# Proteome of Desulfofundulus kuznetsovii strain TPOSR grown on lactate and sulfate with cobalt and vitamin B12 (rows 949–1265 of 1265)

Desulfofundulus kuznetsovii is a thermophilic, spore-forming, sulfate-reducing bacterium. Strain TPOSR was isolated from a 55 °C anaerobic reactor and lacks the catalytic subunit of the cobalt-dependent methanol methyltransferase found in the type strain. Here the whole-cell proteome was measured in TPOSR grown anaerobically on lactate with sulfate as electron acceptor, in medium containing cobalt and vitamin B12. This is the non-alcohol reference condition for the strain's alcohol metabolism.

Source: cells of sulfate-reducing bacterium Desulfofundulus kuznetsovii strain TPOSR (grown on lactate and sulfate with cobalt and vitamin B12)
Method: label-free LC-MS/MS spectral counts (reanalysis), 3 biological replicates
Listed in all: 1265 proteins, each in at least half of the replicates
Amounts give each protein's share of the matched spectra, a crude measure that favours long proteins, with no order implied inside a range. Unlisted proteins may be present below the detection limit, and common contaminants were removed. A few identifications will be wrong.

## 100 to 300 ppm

| symbol | description |
| --- | --- |
| A0A1M6HLI7 | Large ribosomal subunit protein bL31 |
| cheB | Protein-glutamate methylesterase/protein-glutamine glutaminase |
| engB | Probable GTP-binding protein EngB |
| fabZ | 3-hydroxyacyl-[acyl-carrier-protein] dehydratase FabZ |
| fliE | Flagellar hook-basal body complex protein FliE |
| fliG | Flagellar motor switch protein FliG |
| ftsL | Cell division protein FtsL |
| GFC01_00315 | Iron-containing alcohol dehydrogenase |
| GFC01_00365 | Aldehyde ferredoxin oxidoreductase |
| GFC01_02765 | DUF2680 domain-containing protein |
| GFC01_03940 | Flagellar hook protein FlgE |
| GFC01_05480 | Class II aldolase/adducin family protein |
| GFC01_06305 | ABC transporter substrate-binding protein |
| GFC01_06635 | NADH-quinone oxidoreductase subunit F |
| GFC01_07485 | Pyridine nucleotide-disulfide oxidoreductase |
| GFC01_08205 | Uncharacterized protein |
| GFC01_09695 | CoA-binding domain-containing protein |
| GFC01_09745 | NifU family protein |
| GFC01_10195 | 4Fe-4S dicluster domain-containing protein |
| GFC01_13660 | DUF2520 domain-containing protein |
| GFC01_14055 | FAD-dependent oxidoreductase |
| GFC01_14355 | IS1634 family transposase |
| GFC01_14605 | Adenylosuccinate lyase |
| GFC01_14660 | NTP transferase domain-containing protein |
| GFC01_14835 | Type 1 glutamine amidotransferase |
| hflX | GTPase HflX |
| hisH | Imidazole glycerol phosphate synthase subunit HisH |
| mqnA | Chorismate dehydratase |
| murA | UDP-N-acetylglucosamine 1-carboxyvinyltransferase |
| murB | UDP-N-acetylenolpyruvoylglucosamine reductase |
| murF | UDP-N-acetylmuramoyl-tripeptide--D-alanyl-D-alanine ligase |
| murG | UDP-N-acetylglucosamine--N-acetylmuramyl-(pentapeptide) pyrophosphoryl-undecaprenol N-acetylglucosamine transferase |
| nnrD | Bifunctional NAD(P)H-hydrate repair enzyme |
| obg | GTPase Obg |
| pabB | aminodeoxychorismate synthase |
| plsY | Glycerol-3-phosphate acyltransferase |
| queH | Epoxyqueuosine reductase QueH |
| recF | DNA replication and repair protein RecF |
| rnpA | Ribonuclease P protein component |
| rpmF | Large ribosomal subunit protein bL32 |
| rsmI | Ribosomal RNA small subunit methyltransferase I |
| SAMN02745219_00095 | Uncharacterized protein, MTH1187 family |
| SAMN02745219_00109 | Branched-chain amino acid transport system ATP-binding protein |
| SAMN02745219_00138 | Uncharacterized protein |
| SAMN02745219_00139 | Citrate lyase subunit beta / citryl-CoA lyase |
| SAMN02745219_00141 | Methyl-accepting chemotaxis protein |
| SAMN02745219_00156 | Putative ABC transport system ATP-binding protein |
| SAMN02745219_00171 | Nitrite/Sulfite reductase ferredoxin-like half domain-containing protein |
| SAMN02745219_00174 | Pyridine nucleotide-disulphide oxidoreductase |
| SAMN02745219_00186 | HD domain-containing protein |
| SAMN02745219_00190 | Diadenosine tetraphosphate (Ap4A) hydrolase |
| SAMN02745219_00205 | DUF4350 domain-containing protein |
| SAMN02745219_00214 | Stage 0 sporulation protein A homolog |
| SAMN02745219_00220 | Probable membrane transporter protein |
| SAMN02745219_00223 | Stage 0 sporulation protein A homolog |
| SAMN02745219_00241 | Sporulation-control protein |
| SAMN02745219_00302 | Putative Mg2+ transporter-C (MgtC) family protein |
| SAMN02745219_00305 | YlxR domain-containing protein |
| SAMN02745219_00306 | Ribosomal protein L7Ae |
| SAMN02745219_00328 | Antitoxin MazE |
| SAMN02745219_00339 | Cytoskeleton protein RodZ-like C-terminal domain-containing protein |
| SAMN02745219_00365 | Histidine phosphatase superfamily (Branch 1) |
| SAMN02745219_00381 | Crotonobetainyl-CoA:carnitine CoA-transferase CaiB |
| SAMN02745219_00385 | Prephenate dehydratase |
| SAMN02745219_00399 | Potassium/proton antiporter regulatory subunit, CPA2 family (TC 2.A.37.5.2) |
| SAMN02745219_00444 | DNA-binding transcriptional regulator, LysR family |
| SAMN02745219_00447 | Putative SAM-dependent methyltransferase |
| SAMN02745219_00463 | Forkhead associated (FHA) domain, binds pSer, pThr, pTyr |
| SAMN02745219_00535 | Cold shock protein (Beta-ribbon, CspA family) |
| SAMN02745219_00627 | Histidinol-phosphatase |
| SAMN02745219_00642 | Uncharacterized conserved protein YlxW, UPF0749 family |
| SAMN02745219_00669 | RNA-binding protein YlmH, contains S4-like domain |
| SAMN02745219_00690 | Sporulation-control protein |
| SAMN02745219_00692 | Glutamate 2,3-aminomutase |
| SAMN02745219_00699 | histidine kinase |
| SAMN02745219_00712 | Uncharacterized protein |
| SAMN02745219_00722 | Transcriptional regulator, TetR family |
| SAMN02745219_00731 | tRNA-Thr(GGU) m(6)t(6)A37 methyltransferase TsaA |
| SAMN02745219_00737 | HepT-like domain-containing protein |
| SAMN02745219_00753 | Iron complex transport system ATP-binding protein |
| SAMN02745219_00844 | Transposase |
| SAMN02745219_00865 | Radical SAM core domain-containing protein |
| SAMN02745219_00889 | Glycosyltransferase involved in cell wall bisynthesis |
| SAMN02745219_00913 | Radical SAM protein, TatD family-associated |
| SAMN02745219_00943 | Uncharacterized protein |
| SAMN02745219_00945 | Uncharacterized conserved protein YloU, alkaline shock protein (Asp23) family |
| SAMN02745219_00954 | Cobalt-precorrin 7 C15-methyltransferase |
| SAMN02745219_00961 | Nicotinamidase/pyrazinamidase |
| SAMN02745219_00962 | UPF0145 protein SAMN02745219_00962 |
| SAMN02745219_00968 | Fe-S oxidoreductase |
| SAMN02745219_00986 | CO dehydrogenase maturation factor |
| SAMN02745219_00987 | Polyhydroxyalkanoate synthesis regulator phasin |
| SAMN02745219_01050 | HD domain-containing protein |
| SAMN02745219_01164 | Stage 0 sporulation protein A homolog |
| SAMN02745219_01216 | SAM-dependent methyltransferase |
| SAMN02745219_01251 | NAD(P)-dependent iron-only hydrogenase diaphorase component flavoprotein |
| SAMN02745219_01311 | Serine/threonine-protein kinase RsbT |
| SAMN02745219_01329 | Oligosaccharide amylase |
| SAMN02745219_01340 | Pyruvate kinase C-terminal domain-containing protein |
| SAMN02745219_01380 | DNA-directed DNA polymerase |
| SAMN02745219_01490 | Septum site-determining protein MinC |
| SAMN02745219_01531 | Exopolysaccharide biosynthesis polyprenyl glycosylphosphotransferase |
| SAMN02745219_01557 | Flagellar motor switch protein FliN/FliY |
| SAMN02745219_01558 | Flagellar motor switch protein FliM |
| SAMN02745219_01561 | protein-glutamate O-methyltransferase |
| SAMN02745219_01564 | Flagellar basal-body rod protein FlgG |
| SAMN02745219_01587 | Flagellar M-ring protein |
| SAMN02745219_01616 | NADH-quinone oxidoreductase subunit E |
| SAMN02745219_01645 | Uncharacterized protein |
| SAMN02745219_01656 | Peptidoglycan-N-acetylmuramic acid deacetylase |
| SAMN02745219_01789 | Micrococcal nuclease |
| SAMN02745219_02005 | Uncharacterized protein |
| SAMN02745219_02009 | Anthranilate synthase, component II |
| SAMN02745219_02034 | Fic family protein |
| SAMN02745219_02036 | Stage 0 sporulation protein A homolog |
| SAMN02745219_02055 | dCMP deaminase |
| SAMN02745219_02120 | Methanogenic corrinoid protein MtbC1 |
| SAMN02745219_02172 | Uncharacterized protein |
| SAMN02745219_02224 | Uncharacterized membrane-anchored protein |
| SAMN02745219_02232 | 2-oxoglutarate ferredoxin oxidoreductase subunit gamma |
| SAMN02745219_02244 | Predicted Fe-Mo cluster-binding protein, NifX family |
| SAMN02745219_02324 | Acetyl-CoA synthetase (ADP-forming) |
| SAMN02745219_02329 | Uncharacterized protein |
| SAMN02745219_02335 | DUF155 domain-containing protein |
| SAMN02745219_02461 | TIGR00269 family protein |
| SAMN02745219_02466 | dITP/XTP pyrophosphatase |
| SAMN02745219_02516 | PPC domain-containing protein |
| SAMN02745219_02523 | 4-hydroxy-3-polyprenylbenzoate decarboxylase |
| SAMN02745219_02634 | Glutamine synthetase |
| SAMN02745219_02687 | Methyltransferase domain-containing protein |
| SAMN02745219_02731 | Uncharacterized protein |
| SAMN02745219_02762 | Flagellar hook-associated protein 2 |
| SAMN02745219_02768 | Flagellin |
| SAMN02745219_02782 | HepT-like domain-containing protein |
| SAMN02745219_02795 | Fatty-acyl-CoA synthase |
| SAMN02745219_02803 | Transcription attenuation protein MtrB |
| SAMN02745219_02844 | Stage 0 sporulation protein A homolog |
| SAMN02745219_02878 | 16S rRNA (Guanine(966)-N(2))-methyltransferase RsmD |
| SAMN02745219_02885 | Glycogen debranching enzyme (Alpha-1,6-glucosidase) |
| SAMN02745219_02886 | Glycosyltransferase involved in cell wall bisynthesis |
| SAMN02745219_02941 | S-layer homology domain-containing protein |
| SAMN02745219_02950 | protein acetyllysine N-acetyltransferase |
| SAMN02745219_02977 | Ribosome biogenesis GTPase A |
| SAMN02745219_02987 | NADH-quinone oxidoreductase subunit L |
| SAMN02745219_03064 | Heptaprenyl diphosphate synthase |
| SAMN02745219_03077 | Secondary thiamine-phosphate synthase enzyme |
| SAMN02745219_03087 | Heterodisulfide reductase subunit B |
| SAMN02745219_03249 | HTH-type transcriptional regulatory protein TyrR |
| SAMN02745219_03276 | Large subunit ribosomal protein L7A |
| SAMN02745219_03303 | Anti-sigma factor antagonist |
| SAMN02745219_03355 | Amino acid ABC transporter ATP-binding protein, PAAT family (TC 3.A.1.3.-) |
| SAMN02745219_03396 | LysM domain-containing protein |
| SAMN02745219_03480 | Calcineurin-like phosphoesterase domain-containing protein |
| SAMN02745219_03524 | Putative transposase, YhgA-like |
| SAMN02745219_03539 | Looped-hinge helix DNA binding domain-containing protein, AbrB family |
| sigH | RNA polymerase sporulation sigma factor SigH |
| thrB | Homoserine kinase |
| trpA | Tryptophan synthase alpha chain |

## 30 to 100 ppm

| symbol | protein name |
| --- | --- |
| argR | Arginine repressor |
| aroQ | 3-dehydroquinate dehydratase |
| cmr4 | Type III-B CRISPR module RAMP protein Cmr4 |
| coaE | Dephospho-CoA kinase |
| coaX | Type III pantothenate kinase |
| cobC | Alpha-ribazole phosphatase |
| dxr | 1-deoxy-D-xylulose 5-phosphate reductoisomerase |
| eda | Bifunctional 4-hydroxy-2-oxoglutarate aldolase/2-dehydro-3-deoxy-phosphogluconate aldolase |
| fliO | Flagellar protein |
| fmt | Methionyl-tRNA formyltransferase |
| gatD | Lipid II isoglutaminyl synthase (glutamine-hydrolyzing) subunit GatD |
| GFC01_00330 | FCD domain-containing protein |
| GFC01_00905 | Flavodoxin family protein |
| GFC01_01020 | Thioredoxin family protein |
| GFC01_01095 | MFS transporter |
| GFC01_01495 | protein acetyllysine N-acetyltransferase |
| GFC01_01620 | 3'-phosphate/5'-hydroxy nucleic acid ligase |
| GFC01_02190 | Transposase |
| GFC01_02500 | Molybdopterin adenylyltransferase |
| GFC01_04030 | Flagellin N-terminal domain-containing protein |
| GFC01_04210 | Methyltransferase domain-containing protein |
| GFC01_04640 | Chemotaxis protein CheA |
| GFC01_05690 | Acyl-CoA dehydrogenase |
| GFC01_06440 | DUF4198 domain-containing protein |
| GFC01_08820 | Fis family transcriptional regulator |
| GFC01_10400 | Ferredoxin |
| GFC01_11580 | Recombinase domain-containing protein |
| GFC01_11820 | Uncharacterized protein |
| GFC01_12455 | Acetyl-CoA decarbonylase/synthase complex subunit delta |
| GFC01_12870 | TAXI family TRAP transporter solute-binding subunit |
| GFC01_13590 | Transposase |
| GFC01_15950 | Uncharacterized protein |
| GFC01_16060 | AbrB/MazE/SpoVT family DNA-binding domain-containing protein |
| GFC01_16095 | Type II toxin-antitoxin system prevent-host-death family antitoxin |
| GFC01_16370 | Histidine kinase |
| GFC01_17090 | S8 family serine peptidase |
| gpsA | Glycerol-3-phosphate dehydrogenase |
| nadK | NAD kinase |
| pdxT | Pyridoxal 5'-phosphate synthase subunit PdxT |
| pth | Peptidyl-tRNA hydrolase |
| purN | Phosphoribosylglycinamide formyltransferase |
| rnhB | Ribonuclease HII |
| rph | Ribonuclease PH |
| rsgA | Small ribosomal subunit biogenesis GTPase RsgA |
| SAMN02745219_00005 | Formyl-CoA transferase |
| SAMN02745219_00096 | Molybdopterin guanine dinucleotide biosynthesis accessory protein MobB |
| SAMN02745219_00105 | L-glutamate gamma-semialdehyde dehydrogenase |
| SAMN02745219_00107 | PAS domain S-box-containing protein |
| SAMN02745219_00117 | Type II/IV secretion system protein |
| SAMN02745219_00123 | Regulatory protein, luxR family |
| SAMN02745219_00130 | Carbon-nitrogen hydrolase |
| SAMN02745219_00209 | Diguanylate cyclase (GGDEF) domain-containing protein/HDIG domain-containing protein |
| SAMN02745219_00269 | DEAD/DEAH box helicase |
| SAMN02745219_00276 | Acetoin utilization protein AcuA |
| SAMN02745219_00353 | Membrane dipeptidase |
| SAMN02745219_00372 | Sporulation and spore germination |
| SAMN02745219_00432 | Succinyl-CoA synthetase alpha subunit |
| SAMN02745219_00466 | 16S rRNA (cytosine(967)-C(5))-methyltransferase |
| SAMN02745219_00472 | MarR family transcriptional regulator, 2-MHQ and catechol-resistance regulon repressor |
| SAMN02745219_00473 | Winged helix-turn-helix DNA-binding |
| SAMN02745219_00541 | Stage 0 sporulation protein A homolog |
| SAMN02745219_00582 | Glucokinase |
| SAMN02745219_00683 | Predicted amidohydrolase |
| SAMN02745219_00698 | Stage 0 sporulation protein A homolog |
| SAMN02745219_00715 | DUF7680 domain-containing protein |
| SAMN02745219_00717 | SNF2 family N-terminal domain-containing protein |
| SAMN02745219_00736 | Cyanophycinase |
| SAMN02745219_00738 | Polymerase beta nucleotidyltransferase domain-containing protein |
| SAMN02745219_00759 | MobA-like NTP transferase domain-containing protein |
| SAMN02745219_00779 | 2-oxoglutarate reductase |
| SAMN02745219_00878 | Respiratory nitrate reductase, gamma subunit |
| SAMN02745219_00892 | Competence protein ComFB |
| SAMN02745219_00936 | Amino acid/amide ABC transporter membrane protein 1, HAAT family |
| SAMN02745219_00955 | Precorrin-6Y C5,15-methyltransferase (Decarboxylating) |
| SAMN02745219_00972 | Methyl-viologen-reducing hydrogenase, delta subunit |
| SAMN02745219_00995 | Methyl-viologen-reducing hydrogenase, delta subunit |
| SAMN02745219_00996 | F420-non-reducing hydrogenase iron-sulfur subunit |
| SAMN02745219_01084 | Serine/threonine protein kinase |
| SAMN02745219_01145 | Tungstate transport system ATP-binding protein |
| SAMN02745219_01161 | Adenylyltransferase and sulfurtransferase |
| SAMN02745219_01244 | tRNA(Ile)-lysidine synthetase, N-terminal domain-containing protein |
| SAMN02745219_01256 | Iron only hydrogenase large subunit, C-terminal domain |
| SAMN02745219_01258 | DRTGG domain-containing protein |
| SAMN02745219_01266 | Abasic site processing protein |
| SAMN02745219_01291 | Type IV secretion system protein VirD4 |
| SAMN02745219_01294 | dTDP-4-dehydrorhamnose 3,5-epimerase |
| SAMN02745219_01297 | Putative zinc-or iron-chelating domain-containing protein |
| SAMN02745219_01333 | Uncharacterized protein |
| SAMN02745219_01398 | Phenolic acid decarboxylase |
| SAMN02745219_01424 | ADP-ribosyl-[dinitrogen reductase] hydrolase |
| SAMN02745219_01426 | Stage 0 sporulation protein A homolog |
| SAMN02745219_01493 | Cell shape-determining protein MreC |
| SAMN02745219_01514 | Outer membrane protein assembly factor BamB, contains PQQ-like beta-propeller repeat |
| SAMN02745219_01563 | Flagellar basal-body rod protein FlgG |
| SAMN02745219_01578 | Flagellar hook protein FlgE |
| SAMN02745219_01634 | Heterodisulfide reductase subunit B |
| SAMN02745219_01637 | Tetraprenyl-beta-curcumene synthase |
| SAMN02745219_01728 | N-terminal methylation site-containing protein |
| SAMN02745219_01814 | Transcriptional regulator, ArsR family |
| SAMN02745219_01815 | Transcriptional regulator, TetR family |
| SAMN02745219_01823 | Pyruvate formate lyase activating enzyme |
| SAMN02745219_01952 | Anti-sigma factor N-terminus |
| SAMN02745219_02020 | 1-acyl-sn-glycerol-3-phosphate acyltransferase |
| SAMN02745219_02052 | Protein-tyrosine phosphatase |
| SAMN02745219_02080 | RNA polymerase sigma factor |
| SAMN02745219_02092 | Predicted site-specific integrase-resolvase |
| SAMN02745219_02109 | Regulator of replication initiation timing |
| SAMN02745219_02117 | GTPase, G3E family |
| SAMN02745219_02118 | Predicted transcription factor, homolog of eukaryotic MBF1 |
| SAMN02745219_02187 | DUF2922 domain-containing protein |
| SAMN02745219_02193 | Nitrogen regulatory protein P-II family |
| SAMN02745219_02211 | Radical SAM core domain-containing protein |
| SAMN02745219_02262 | Drug resistance transporter, EmrB/QacA subfamily |
| SAMN02745219_02281 | UPF0297 protein SAMN02745219_02281 |
| SAMN02745219_02289 | Replication-associated recombination protein A |
| SAMN02745219_02309 | protein-tyrosine-phosphatase |
| SAMN02745219_02323 | Acetyltransferase |
| SAMN02745219_02343 | Anti-sigma-W factor RsiW |
| SAMN02745219_02345 | Predicted amidohydrolase |
| SAMN02745219_02438 | Putative MFS transporter, AGZA family, xanthine/uracil permease |
| SAMN02745219_02444 | NTP pyrophosphatase, house-cleaning of non-canonical NTPs |
| SAMN02745219_02505 | Universal stress protein family protein |
| SAMN02745219_02514 | SAM-dependent methyltransferase, MidA family |
| SAMN02745219_02640 | Glutamate synthase (NADPH) GltB3 subunit |
| SAMN02745219_02652 | tRNA threonylcarbamoyladenosine biosynthesis protein TsaB |
| SAMN02745219_02675 | Acetoin utilization deacetylase AcuC |
| SAMN02745219_02679 | Putative ABC transport system permease protein |
| SAMN02745219_02682 | Formylmethanofuran dehydrogenase, subunit E |
| SAMN02745219_02717 | REP element-mobilizing transposase RayT |
| SAMN02745219_02719 | PAS domain S-box-containing protein/diguanylate cyclase (GGDEF) domain-containing protein |
| SAMN02745219_02779 | Endonuclease, Uma2 family (Restriction endonuclease fold) |
| SAMN02745219_02783 | Predicted nucleotidyltransferase |
| SAMN02745219_02786 | FlgN protein |
| SAMN02745219_02861 | Repressor LexA |
| SAMN02745219_02902 | Uncharacterized protein |
| SAMN02745219_02910 | Mu-like prophage host-nuclease inhibitor protein Gam |
| SAMN02745219_03013 | GntR family transcriptional regulator |
| SAMN02745219_03073 | siroheme decarboxylase |
| SAMN02745219_03079 | Uncharacterized protein |
| SAMN02745219_03118 | Tautomerase |
| SAMN02745219_03202 | ABC-2 type transport system ATP-binding protein |
| SAMN02745219_03243 | G5 domain-containing protein |
| SAMN02745219_03262 | Benzoyl-CoA reductase/2-hydroxyglutaryl-CoA dehydratase subunit, BcrC/BadD/HgdB |
| SAMN02745219_03302 | Sigma-B regulation protein RsbU (Phosphoserine phosphatase) |
| SAMN02745219_03304 | Histidine kinase-like ATPase domain-containing protein |
| SAMN02745219_03346 | Ubiquinone/menaquinone biosynthesis C-methylase UbiE |
| SAMN02745219_03361 | tRNA (Adenine22-N1)-methyltransferase |
| SAMN02745219_03403 | Uroporphyrinogen decarboxylase |
| SAMN02745219_03409 | Methylmalonyl-CoA mutase C-terminal domain-containing protein |
| SAMN02745219_03440 | Uncharacterized protein |
| SAMN02745219_03477 | Pyrophosphatase PpaX |
| SAMN02745219_03492 | Uncharacterized protein |
| sbcD | Nuclease SbcCD subunit D |
| selD | Selenide, water dikinase |
| surE | 5'-nucleotidase SurE |
| tadA | tRNA-specific adenosine deaminase |
| truB | tRNA pseudouridine synthase B |
| whiA | Probable cell division protein WhiA |
| ybeY | Endoribonuclease YbeY |